Title: Bacteroides thetaiotaomicron BT_3567 Periplasmic beta-glucosidase [Q8A1U1]

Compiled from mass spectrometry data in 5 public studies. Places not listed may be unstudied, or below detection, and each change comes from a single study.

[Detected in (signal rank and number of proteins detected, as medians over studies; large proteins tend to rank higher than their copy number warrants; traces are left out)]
- cultured cells	no. 470 of 1900 (4 studies, 200 to 710)
- cultured cells (Bacteroides thetaiotaomicron with Agathobacter rectalis)	no. 520 of 2000 (1 study)

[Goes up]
- glucose-6-phosphate dehydrogenase (BT1221) deletion vs wild type [outer membrane vesicles from cultures of Bacteroides thetaiotaomicron VPI-5482]: 7.5× (n=5)
- BT1221 (G6PDH) deletion vs wild type [whole cells of Bacteroides thetaiotaomicron VPI-5482]: 18× (n=6)
- rokA (glucokinase) deletion vs wild type [whole cells of Bacteroides thetaiotaomicron VPI-5482]: 18× (n=5)
- rokA deletion in ppGpp0 background vs ppGpp0 alone [whole cells of Bacteroides thetaiotaomicron VPI-5482]: 9.9× (n=6)

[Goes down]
- ppGpp0 in rokA deletion vs rokA deletion alone [whole cells of Bacteroides thetaiotaomicron VPI-5482]: 1.7× (n=5)